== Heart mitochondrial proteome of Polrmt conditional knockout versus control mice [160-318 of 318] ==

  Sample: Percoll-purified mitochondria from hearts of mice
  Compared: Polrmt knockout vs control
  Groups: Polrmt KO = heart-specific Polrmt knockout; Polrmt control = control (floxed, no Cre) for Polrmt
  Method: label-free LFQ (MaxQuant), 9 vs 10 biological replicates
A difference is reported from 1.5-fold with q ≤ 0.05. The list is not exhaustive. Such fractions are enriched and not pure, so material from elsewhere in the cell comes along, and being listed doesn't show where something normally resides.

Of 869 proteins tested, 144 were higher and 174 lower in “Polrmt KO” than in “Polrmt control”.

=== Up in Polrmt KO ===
Gls (Glutaminase kidney isoform, mitochondrial): 1.9-fold, 9/9 agree; Lap3 (Cytosol aminopeptidase): 1.9-fold, 9/9 agree; Mars2 (Methionine--tRNA ligase, mitochondrial): 1.8-fold, 9/9 agree; Cox19 (Cytochrome c oxidase assembly protein COX19): 1.8-fold, 3/3 agree; Tmem70 (Transmembrane protein 70, mitochondrial): 1.8-fold, 6/6 agree; Dnaja3 (DnaJ homolog subfamily A member 3, mitochondrial): 1.8-fold, 9/9 agree; Gsr (Glutathione reductase, mitochondrial): 1.8-fold, 9/9 agree; Hars2 (Histidine--tRNA ligase, mitochondrial): 1.8-fold, 9/9 agree; Surf1 (Surfeit locus protein 1): 1.8-fold, 9/9 agree; Tmem126a (Transmembrane protein 126A): 1.8-fold, 9/9 agree; Nudt8 (Mitochondrial coenzyme A diphosphatase NUDT8): 1.8-fold, 9/9 agree; Pdpr (Pyruvate dehydrogenase phosphatase regulatory subunit, mitochondrial): 1.8-fold, 9/9 agree; Timm8a1 (Mitochondrial import inner membrane translocase subunit Tim8 A): 1.8-fold, 8/8 agree; Tomm20 (Mitochondrial import receptor subunit TOM20 homolog): 1.8-fold, 8/9 agree; Pam16 (Mitochondrial import inner membrane translocase subunit TIM16): 1.7-fold, 9/9 agree; Tmem11 (Transmembrane protein 11, mitochondrial): 1.7-fold, 9/9 agree; Serhl (Serine hydrolase-like protein): 1.7-fold, 9/9 agree; Dcakd (Dephospho-CoA kinase domain-containing protein): 1.7-fold, 9/9 agree; Atad3a (ATPase family AAA domain-containing protein 3A): 1.7-fold, 9/9 agree; Sdhc (Succinate dehydrogenase cytochrome b560 subunit, mitochondrial): 1.7-fold, 8/9 agree; Acot9/Acot10 (Acyl-coenzyme A thioesterase 9, mitochondrial): 1.7-fold, 9/9 agree; Maip1 (m-AAA protease-interacting protein 1, mitochondrial): 1.7-fold, 9/9 agree.
Timmdc1 (Complex I assembly factor TIMMDC1, mitochondrial): 1.7-fold, 9/9 agree; Hspe1 (10 kDa heat shock protein, mitochondrial): 1.7-fold, 9/9 agree; Wars2 (Tryptophan--tRNA ligase, mitochondrial): 1.7-fold, 8/8 agree; Fam185a (Protein FAM185A): 1.6-fold, 9/9 agree; Rhot2 (Mitochondrial Rho GTPase 2): 1.6-fold, 9/9 agree; Ak2 (Adenylate kinase 2, mitochondrial): 1.6-fold, 9/9 agree; Fam136a (Protein FAM136A): 1.6-fold, 9/9 agree; Hdhd5 (Haloacid dehalogenase-like hydrolase domain-containing 5): 1.6-fold, 9/9 agree; Hscb (Iron-sulfur cluster co-chaperone protein HscB): 1.6-fold, 9/9 agree; Slc25a10 (Mitochondrial dicarboxylate carrier): 1.6-fold, 6/6 agree; Triap1 (TP53-regulated inhibitor of apoptosis 1): 1.6-fold, 5/6 agree; Dnpep (Aspartyl aminopeptidase): 1.6-fold, 9/9 agree; Tstd3 (Thiosulfate sulfurtransferase/rhodanese-like domain-containing protein 3): 1.6-fold, 9/9 agree; Golgb1 (Golgin B1): 1.6-fold, 8/8 agree; C1qbp (Complement component 1 Q subcomponent-binding protein, mitochondrial): 1.6-fold, 9/9 agree; Them4 (Acyl-coenzyme A thioesterase THEM4): 1.6-fold, 9/9 agree; Smpx (Small muscular protein): 1.6-fold, 8/9 agree; Ptges2 (Prostaglandin E synthase 2): 1.6-fold, 9/9 agree; Gfm2 (Ribosome-releasing factor 2, mitochondrial): 1.6-fold, 9/9 agree; Tars2 (Threonine--tRNA ligase, mitochondrial): 1.6-fold, 9/9 agree; Tomm40 (Mitochondrial import receptor subunit TOM40 homolog): 1.6-fold, 9/9 agree; Timm44 (Mitochondrial import inner membrane translocase subunit TIM44): 1.6-fold, 9/9 agree.
Pnpt1 (Polyribonucleotide nucleotidyltransferase 1, mitochondrial): 1.6-fold, 9/9 agree; Dbi (Acyl-CoA-binding protein): 1.6-fold, 7/9 agree; Cyb5r3 (NADH-cytochrome b5 reductase 3): 1.6-fold, 9/9 agree; Ethe1 (Persulfide dioxygenase ETHE1, mitochondrial): 1.6-fold, 9/9 agree; Nnt (NAD(P) transhydrogenase, mitochondrial): 1.6-fold, 8/9 agree; Pc (Pyruvate carboxylase, mitochondrial): 1.6-fold, 9/9 agree; Nt5dc3 (5'-nucleotidase domain-containing protein 3): 1.5-fold, 9/9 agree; Mtres1 (Mitochondrial transcription rescue factor 1): 1.5-fold, 9/9 agree; Mmab (Corrinoid adenosyltransferase MMAB): 1.5-fold, 9/9 agree; Rab1a (small monomeric GTPase): 1.5-fold, 7/8 agree; Timm13 (Mitochondrial import inner membrane translocase subunit Tim13): 1.5-fold, 9/9 agree; Trap1 (Heat shock protein 75 kDa, mitochondrial): 1.5-fold, 9/9 agree; Chchd6 (MICOS complex subunit Mic25): 1.5-fold, 9/9 agree; Prxl2b (Prostamide/prostaglandin F synthase): 1.5-fold, 9/9 agree; Ttc19 (Tetratricopeptide repeat protein 19, mitochondrial): 1.5-fold, 9/9 agree; Timm10b (Mitochondrial import inner membrane translocase subunit Tim10 B): 1.5-fold, 9/9 agree; Nmnat3 (Nicotinamide/nicotinic acid mononucleotide adenylyltransferase 3): 1.5-fold, 9/9 agree; Slmap (Sarcolemmal membrane-associated protein): 1.5-fold, 9/9 agree; Slc25a22 (Mitochondrial glutamate carrier 1): 1.5-fold, 9/9 agree.

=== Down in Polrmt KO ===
Ndufs6 (NADH dehydrogenase [ubiquinone] iron-sulfur protein 6, mitochondrial): 3.8-fold, 9/9 agree; Mrpl53 (Large ribosomal subunit protein mL53): 3.8-fold, 9/9 agree; Ndufa11 (NADH dehydrogenase [ubiquinone] 1 alpha subcomplex subunit 11): 3.7-fold, 9/9 agree; Ndufc2 (NADH dehydrogenase [ubiquinone] 1 subunit C2): 3.7-fold, 9/9 agree; Ndufa8 (NADH dehydrogenase [ubiquinone] 1 alpha subcomplex subunit 8): 3.7-fold, 9/9 agree; Ndufa13 (NADH dehydrogenase [ubiquinone] 1 alpha subcomplex subunit 13): 3.6-fold, 9/9 agree; Ndufa5 (NADH dehydrogenase [ubiquinone] 1 alpha subcomplex subunit 5): 3.6-fold, 9/9 agree; Cox7a2 (Cytochrome c oxidase subunit 7A2, mitochondrial): 3.6-fold, 9/9 agree.
Uqcrq (Cytochrome b-c1 complex subunit 8): 3.5-fold, 9/9 agree; Uqcrb (Cytochrome b-c1 complex subunit 7): 3.5-fold, 9/9 agree; Ndufs3 (NADH dehydrogenase [ubiquinone] iron-sulfur protein 3, mitochondrial): 3.5-fold, 9/9 agree; Ndufs2 (NADH dehydrogenase [ubiquinone] iron-sulfur protein 2, mitochondrial): 3.5-fold, 9/9 agree; Apoh (Beta-2-glycoprotein 1): 3.5-fold, 3/3 agree; Mrps16 (Small ribosomal subunit protein bS16m): 3.4-fold, 6/6 agree; Mrpl41 (Large ribosomal subunit protein mL41): 3.3-fold, 9/9 agree; Ndufs7 (NADH dehydrogenase [ubiquinone] iron-sulfur protein 7, mitochondrial): 3.3-fold, 9/9 agree.
Mrps6 (Small ribosomal subunit protein bS6m): 3.3-fold, 9/9 agree; Mrps22 (Small ribosomal subunit protein mS22): 3.3-fold, 9/9 agree; Ndufb8 (NADH dehydrogenase [ubiquinone] 1 beta subcomplex subunit 8, mitochondrial): 3.2-fold, 9/9 agree; Uqcrfs1 (Cytochrome b-c1 complex subunit Rieske, mitochondrial): 3.2-fold, 9/9 agree; Mrps28 (Small ribosomal subunit protein bS1m): 3.2-fold, 8/8 agree; Mtco2 (Cytochrome c oxidase subunit 2): 3.2-fold, 9/9 agree; Mrps17 (Small ribosomal subunit protein uS17m): 3.1-fold, 4/4 agree; Uqcrc1 (Cytochrome b-c1 complex subunit 1, mitochondrial): 3.1-fold, 9/9 agree.
Uqcrc2 (Cytochrome b-c1 complex subunit 2, mitochondrial): 3-fold, 9/9 agree; Mrpl23 (Large ribosomal subunit protein uL23m): 3-fold, 4/4 agree; Cox5a (Cytochrome c oxidase subunit 5A, mitochondrial): 3-fold, 9/9 agree; Ndufa4 (Cytochrome c oxidase subunit NDUFA4): 3-fold, 9/9 agree; Kif5b (Kinesin-1 heavy chain): 3-fold, 9/9 agree; Mrps26 (Small ribosomal subunit protein mS26): 2.9-fold, 8/8 agree; Mrpl43 (Large ribosomal subunit protein mL43): 2.9-fold, 9/9 agree; Cox7b (Cytochrome c oxidase subunit 7B, mitochondrial): 2.9-fold, 7/7 agree.
Ndufa3 (NADH dehydrogenase [ubiquinone] 1 alpha subcomplex subunit 3): 2.8-fold, 9/9 agree; Uqcr11 (Cytochrome b-c1 complex subunit 10): 2.8-fold, 7/7 agree; Mrpl20 (Large ribosomal subunit protein bL20m): 2.8-fold, 7/7 agree; Ndufa9 (NADH dehydrogenase [ubiquinone] 1 alpha subcomplex subunit 9, mitochondrial): 2.7-fold, 9/9 agree; Atp5mk (ATP synthase F(0) complex subunit k, mitochondrial): 2.7-fold, 9/9 agree; Ndufb10 (NADH dehydrogenase [ubiquinone] 1 beta subcomplex subunit 10): 2.6-fold, 9/9 agree; Tbrg4 (FAST kinase domain-containing protein 4): 2.5-fold, 9/9 agree; Cox4i1 (Cytochrome c oxidase subunit 4 isoform 1, mitochondrial): 2.5-fold, 9/9 agree.
Gja1 (Gap junction alpha-1 protein): 2.5-fold, 9/9 agree; Plin4 (Perilipin-4): 2.4-fold, 3/3 agree; Ahnak (AHNAK nucleoprotein): 2.4-fold, 6/8 agree; Csrp3 (Cysteine and glycine-rich protein 3): 2.4-fold, 4/4 agree; Mrpl10 (Large ribosomal subunit protein uL10m): 2.4-fold, 9/9 agree; Coq3 (Ubiquinone biosynthesis O-methyltransferase, mitochondrial): 2.2-fold, 9/9 agree; Coq10a (Coenzyme Q-binding protein COQ10 homolog B, mitochondrial): 2.2-fold, 9/9 agree; Gstk1 (Glutathione S-transferase kappa 1): 2.1-fold, 9/9 agree.
Myh6 (Myosin-6): 2.1-fold, 8/9 agree; Cd36 (Platelet glycoprotein 4): 2.1-fold, 7/7 agree; Hrc (Histidine rich calcium binding protein): 2.1-fold, 8/8 agree; Mpst (3-mercaptopyruvate sulfurtransferase): 2.1-fold, 9/9 agree; Coq6 (Ubiquinone biosynthesis monooxygenase COQ6, mitochondrial): 2-fold, 9/9 agree; Maob (Amine oxidase [flavin-containing] B): 2-fold, 9/9 agree; Dcn (Decorin): 2-fold, 5/5 agree; Tufm (Elongation factor Tu, mitochondrial): 2-fold, 9/9 agree.
Ywhag (14-3-3 protein gamma): 1.9-fold, 5/5 agree; Myl6 (Myosin light polypeptide 6): 1.9-fold, 6/6 agree; Ndufb5 (NADH dehydrogenase [ubiquinone] 1 beta subcomplex subunit 5, mitochondrial): 1.9-fold, 9/9 agree; Coq7 (NADPH-dependent 3-demethoxyubiquinone 3-hydroxylase, mitochondrial): 1.9-fold, 9/9 agree; Tnnt2 (Troponin T, cardiac muscle): 1.9-fold, 6/8 agree; Endog (Endonuclease G, mitochondrial): 1.8-fold, 9/9 agree; Myl3 (Myosin light chain 3): 1.8-fold, 9/9 agree; Smim26 (Gene model 561, (NCBI)): 1.8-fold, 3/3 agree.
Mdh1 (Malate dehydrogenase, cytoplasmic): 1.8-fold, 5/6 agree; Hsd17b4 (Peroxisomal multifunctional enzyme type 2): 1.8-fold, 9/9 agree; Rpl22 (Large ribosomal subunit protein eL22): 1.7-fold, 5/5 agree; Ldb3 (LIM domain-binding protein 3): 1.7-fold, 6/8 agree; Alas1 (5-aminolevulinate synthase, non-specific, mitochondrial): 1.7-fold, 6/7 agree; Atp5f1e (ATP synthase F(1) complex subunit epsilon, mitochondrial): 1.7-fold, 9/9 agree; Atp5me (ATP synthase F(0) complex subunit e, mitochondrial): 1.7-fold, 9/9 agree; Mrps27 (Small ribosomal subunit protein mS27): 1.7-fold, 9/9 agree.
Ivd (Isovaleryl-CoA dehydrogenase, mitochondrial): 1.7-fold, 9/9 agree; Dnajc28 (DnaJ homolog subfamily C member 28): 1.7-fold, 8/8 agree; Eef1g (Elongation factor 1-gamma): 1.7-fold, 5/5 agree; Mrpl12 (Large ribosomal subunit protein bL12m): 1.7-fold, 9/9 agree; Uqcr10 (Cytochrome b-c1 complex subunit 9): 1.6-fold, 9/9 agree; Mb (Myoglobin): 1.6-fold, 8/9 agree; Hba (Hemoglobin subunit alpha): 1.6-fold, 8/9 agree; Chchd7 (Coiled-coil-helix-coiled-coil-helix domain-containing protein 7): 1.6-fold, 7/7 agree.
Scp2 (Sterol carrier protein 2): 1.6-fold, 6/6 agree; Gcdh (Glutaryl-CoA dehydrogenase, mitochondrial): 1.6-fold, 9/9 agree; Rpl34 (Large ribosomal subunit protein eL34): 1.6-fold, 7/8 agree; Cox6a1 (Cytochrome c oxidase subunit 6A1, mitochondrial): 1.6-fold, 9/9 agree; Higd1a (HIG1 domain family member 1A, mitochondrial): 1.6-fold, 8/8 agree; Romo1 (Reactive oxygen species modulator 1): 1.6-fold, 4/4 agree; Echdc3 (Enoyl-CoA hydratase domain-containing protein 3, mitochondrial): 1.5-fold, 9/9 agree; Acsl1 (Long-chain-fatty-acid--CoA ligase 1): 1.5-fold, 9/9 agree.
Mmut (Methylmalonyl-CoA mutase, mitochondrial): 1.5-fold, 9/9 agree; Pdp2 ([Pyruvate dehydrogenase [acetyl-transferring]]-phosphatase 2, mitochondrial): 1.5-fold, 3/3 agree; Msrb2 (Methionine-R-sulfoxide reductase B2, mitochondrial): 1.5-fold, 9/9 agree; Ecsit (Evolutionarily conserved signaling intermediate in Toll pathway, mitochondrial): 1.5-fold, 9/9 agree; Trak1 (Trafficking kinesin-binding protein 1): 1.5-fold, 3/3 agree; Dglucy (D-glutamate cyclase, mitochondrial): 1.5-fold, 9/9 agree; Ogdhl (2-oxoglutarate dehydrogenase-like, mitochondrial): 1.5-fold, 9/9 agree; Coq9 (Ubiquinone biosynthesis protein COQ9, mitochondrial): 1.5-fold, 9/9 agree.